# PA5190 (Probable nitroreductase), Pseudomonas aeruginosa [Q9HTZ9]

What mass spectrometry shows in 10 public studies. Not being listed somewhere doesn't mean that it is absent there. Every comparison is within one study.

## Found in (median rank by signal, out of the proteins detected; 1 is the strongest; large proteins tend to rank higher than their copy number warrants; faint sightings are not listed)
  cultured cells | no. 1100 of 3100 (8 studies, middle half 920 to 1300)
  cultured cells (Pseudomonas aeruginosa with Pseudomonas phage WCHPA-P1) | no. 1200 of 3400 (1 study)
  cultured cells (Pseudomonas aeruginosa with Pseudomonas phage phiKZ) | no. 1400 of 3300 (1 study)
  intracellular in epithelial cells (Pseudomonas aeruginosa with Homo sapiens) | no. 2100 of 4200 (1 study)

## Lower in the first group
  Pseudomonas aeruginosa clinical isolate LESB58 grown in cation-adjusted Mueller-Hinton broth; carbenicillin (4 h) vs untreated 4 h control: 1.6x (n=4)

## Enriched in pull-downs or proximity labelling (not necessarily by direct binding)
  probe-labelled, biotin-enriched proteins from Pseudomonas aeruginosa PAO1 cells; heme probe IW39 vs DMSO, cells grown in minimal medium: 2.7x (n=4)